== DNA-binding protein HU-alpha (hupA), Pseudomonas aeruginosa ==

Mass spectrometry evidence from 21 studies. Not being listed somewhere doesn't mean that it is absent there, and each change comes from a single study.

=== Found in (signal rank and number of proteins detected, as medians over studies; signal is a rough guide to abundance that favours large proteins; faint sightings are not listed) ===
- cultured cells [no. 470 of 2700 (14 studies, middle half 240 to 840)]
- intracellular in epithelial cells (Pseudomonas aeruginosa with Homo sapiens) [no. 960 of 4200 (1 study)]
- pellicle biofilm [no. 870 of 1800 (1 study)]
- cultured cells (Pseudomonas aeruginosa with Pseudomonas phage phiKZ) [no. 1200 of 3000 (2 studies, 1000 to 1400)]
- cultured cells (Pseudomonas aeruginosa with Pseudomonas phage WCHPA-P1) [no. 1500 of 3400 (1 study)]

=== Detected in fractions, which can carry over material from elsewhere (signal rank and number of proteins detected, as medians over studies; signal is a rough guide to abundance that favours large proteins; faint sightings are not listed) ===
- cultured cells, membranes [no. 200 of 3600 (1 study)]
- cultured cells, polyphosphate granule-enriched pellet [no. 120 of 720 (1 study)]
- cultured cells, extracellular vesicles [no. 280 of 1800 (1 study)]
- cultured cells, soluble fraction [no. 400 of 2200 (1 study)]

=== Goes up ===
- SsoPox W263I lactonase vs inactive SsoPox 5A8 — Pseudomonas aeruginosa PA14 cultures — 1.9x (n=4)
- oxaborole-resistant mutant 5 vs wild type — Pseudomonas aeruginosa cultured in LB medium to early stationary phase — 2.5x (n=4)
- oxaborole-resistant mutant 7 vs wild type — Pseudomonas aeruginosa cultured in LB medium to early stationary phase — 2.7x (n=4)
- oxaborole-resistant mutant 10 vs wild type — Pseudomonas aeruginosa cultured in LB medium to early stationary phase — 2.1x (n=4)
- oxaborole-resistant mutant 11 vs wild type — Pseudomonas aeruginosa cultured in LB medium to early stationary phase — 2.2x (n=4)
- transition to carbon starvation (immediately after switch) vs 48 h nitrogen starvation — Pseudomonas aeruginosa UCBPP-PA14 cells in MOPS minimal medium — 1.6x (n=4)
- 24 h carbon starvation (after nitrogen starvation) vs 48 h nitrogen starvation — Pseudomonas aeruginosa UCBPP-PA14 cells in MOPS minimal medium — 1.9x (n=4)
- nutrient-replete growth vs 48 h nitrogen starvation — Pseudomonas aeruginosa UCBPP-PA14 cells in MOPS minimal medium — 1.6x (n=4)

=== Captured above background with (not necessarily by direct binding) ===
- heme probe IW02 vs DMSO — probe-labelled, biotin-enriched proteins from Pseudomonas aeruginosa PAO1 cells — 3x (n=4)